Lgals8 (Galectin-8), Rattus norvegicus [Q62665]

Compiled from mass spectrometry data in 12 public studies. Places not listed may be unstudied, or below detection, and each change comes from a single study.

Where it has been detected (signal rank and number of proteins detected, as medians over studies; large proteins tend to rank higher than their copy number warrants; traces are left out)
liver	no. 2000 of 4600 (3 studies, 1700 to 5000)
bone marrow mesenchymal stromal cells	no. 2800 of 7300 (1 study)
trigeminal ganglion	no. 2800 of 4800 (1 study)
testis	no. 3200 of 5600 (1 study)
kidney	no. 4300 of 7600 (2 studies, 3600 to 5000)
NR8383 cells	no. 4200 of 6000 (1 study)
heart	no. 4400 of 6700 (1 study)
glomerulus	no. 4300 of 6200 (1 study)

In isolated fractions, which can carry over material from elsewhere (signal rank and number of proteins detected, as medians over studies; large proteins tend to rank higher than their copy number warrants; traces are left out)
spermatids, manchette	no. 340 of 1700 (1 study)

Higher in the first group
iE-DAP with CDX vs iE-DAP alone — rat alveolar macrophage NR8383 cells — 2.1× (n=4)

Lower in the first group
3 days of differentiation vs undifferentiated myoblasts — membrane-enriched fraction of rat L6 myoblast cell line differentiated into myotubes — 1.4× (n=3)